# Actin-8 (ACT8) in Arabidopsis thaliana

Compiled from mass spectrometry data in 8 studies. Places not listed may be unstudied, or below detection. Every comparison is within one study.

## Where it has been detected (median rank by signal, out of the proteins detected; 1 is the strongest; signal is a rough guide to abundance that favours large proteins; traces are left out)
root: rank 56 of 6600 (3 studies, 51 to 2100)
leaf epidermis: rank 120 of 3700 (1 study)
leaf epidermis (Arabidopsis thaliana with Fusarium graminearum): rank 140 of 3600 (1 study)

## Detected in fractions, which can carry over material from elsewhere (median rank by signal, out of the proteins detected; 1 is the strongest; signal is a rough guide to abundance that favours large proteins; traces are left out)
leaf, Golgi apparatus: rank 13 of 730 (1 study)
shoot, thylakoids: rank 390 of 2600 (1 study)
inflorescence, nuclei-enriched extract: rank 580 of 3200 (1 study)

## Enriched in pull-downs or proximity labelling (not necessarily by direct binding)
anti-GFP pull-downs from 7-day-old Arabidopsis thaliana seedlings expressing AP-3β-GFP vs anti-GFP pull-downs from 7-day-old Arabidopsis thaliana seedlings expressing GFP; AP-3β-GFP pull-down vs GFP alone: 2.2x (n=2)